== Dmel\CG32483 (Retinoid-inducible serine carboxypeptidase), Drosophila melanogaster [Q8IRI8] ==

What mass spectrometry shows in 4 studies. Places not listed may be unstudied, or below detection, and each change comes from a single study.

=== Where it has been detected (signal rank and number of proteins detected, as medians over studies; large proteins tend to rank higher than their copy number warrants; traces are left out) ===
• midgut: #940 of 1400 (1 study)
• larva: #2800 of 5100 (2 studies, 2400 to 3200)

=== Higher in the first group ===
• whole third instar Drosophila melanogaster larvae; heterozygous atg2 mutation vs mtDNA mutator alone: 1.9-fold (n=4)

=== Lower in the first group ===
• dissected guts of adult male Drosophila melanogaster; P. entomophila infection (6 h) vs uninfected: 2.3-fold (n=5)
• dissected guts of adult male Drosophila melanogaster; P. entomophila infection (16 h) vs uninfected: 2.5-fold (n=5)
• dissected guts of adult female Drosophila melanogaster; P. entomophila infection (16 h) vs uninfected: 6.5-fold (n=5)